**SPAG5 Sperm associated antigen 5 in Chlorocebus sabaeus**

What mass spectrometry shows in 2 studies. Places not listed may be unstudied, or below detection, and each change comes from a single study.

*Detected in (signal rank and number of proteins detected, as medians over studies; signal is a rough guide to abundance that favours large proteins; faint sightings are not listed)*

- Vero E6 cells	#3500 of 6100 (1 study)
- Vero E6 cells (Chlorocebus sabaeus with Severe acute respiratory syndrome coronavirus 2)	#3800 of 6100 (1 study)
- COS-7 cells	#5300 of 7900 (1 study)